17-HDoHE

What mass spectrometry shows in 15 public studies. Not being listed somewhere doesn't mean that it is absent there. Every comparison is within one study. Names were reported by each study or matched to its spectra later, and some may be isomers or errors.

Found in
blood plasma (Homo sapiens)	4 studies
lung (Mus musculus)	2 studies
corpus luteum (Bos taurus)	1 study
umbilical cord blood plasma (Homo sapiens)	1 study
bronchoalveolar lavage fluid (Macaca mulatta)	1 study
blood plasma (Macaca mulatta)	1 study
left lung (Macaca mulatta)	1 study
right lung (Macaca mulatta)	1 study
trachea (Macaca mulatta)	1 study
heart (Mus musculus)	1 study
adipose tissue (Mus musculus)	1 study
blood serum (Mus musculus)	1 study
colon (Mus musculus)	1 study
blood plasma (Mus musculus)	1 study
blood plasma (Ovis aries)	1 study
adipose tissue (Ovis aries)	1 study
colon (Rattus norvegicus)	1 study
blood plasma (Rattus norvegicus)	1 study

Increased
low-dose TP-252 vs control diet, in blood plasma of male F344 Pirc rats: 2-fold (n=7)

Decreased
EPA-FFA vs control diet, in tumor-adjacent normal colon of male F344 Pirc rats: 2.4-fold (n=7)
high-dose TP-252 plus naproxen vs control diet, in tumor-adjacent normal colon of male F344 Pirc rats: 1.9-fold (n=7)